acoB (Acetoin:2,6-dichlorophenolindophenol oxidoreductase subunit beta), Bacillus subtilis [O34591]

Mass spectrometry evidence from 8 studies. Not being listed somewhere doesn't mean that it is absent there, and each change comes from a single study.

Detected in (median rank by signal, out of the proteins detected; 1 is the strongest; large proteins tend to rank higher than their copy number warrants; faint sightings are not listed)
spores and germinating cells [rank 160 of 1500 (1 study)]
cultured cells [rank 380 of 1600 (4 studies, 140 to 440)]
pellicle biofilm [rank 1600 of 2500 (1 study)]

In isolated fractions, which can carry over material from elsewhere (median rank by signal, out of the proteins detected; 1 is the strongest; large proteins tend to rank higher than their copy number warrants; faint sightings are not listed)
cultured cells, cytosol [rank 160 of 800 (1 study)]

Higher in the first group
cytosolic proteins of Bacillus subtilis 168 trp+ grown in Belitsky minimal medium | 1 mM diamide for 1 h vs untreated control | 3.3x (n=3)
Bacillus subtilis 168 cells grown in LB | transition phase vs late exponential phase, wild type | quantified only in WT transition (n=4)
Bacillus subtilis 168 cells grown in LB | transition phase vs late exponential phase, ymcA deletion | 60x (n=4)
Bacillus subtilis 168 cells grown in LB | transition phase vs late exponential phase, (p)ppGpp0 mutant | quantified only in ppGpp0 transition (n=4)
pellicle biofilm of Bacillus subtilis NCIB 3610 | 32 h vs 8 h of biofilm growth | 11x (n=3)

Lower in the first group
cytosolic fraction of Bacillus subtilis 168 carrying pRAG3::isaA grown in LB medium | subtilin-induced IsaA production (2 h) vs non-induced | 2.4x (n=3)
Bacillus subtilis cultures grown in LB medium at 37 °C | 30 min at 54 °C vs before heat shock, wild type | 2.4x (n=3)
Bacillus subtilis cultures grown in LB medium at 37 °C | 30 min at 54 °C vs before heat shock, ymcA deletion | 2.9x (n=3)
Bacillus subtilis cultures grown in LB medium at 37 °C | 60 min at 54 °C vs before heat shock, ymcA deletion | 2.5x (n=3)
Bacillus subtilis cultures grown in LB medium at 37 °C | ymcA deletion vs wild type, before heat shock | 2.6x (n=3)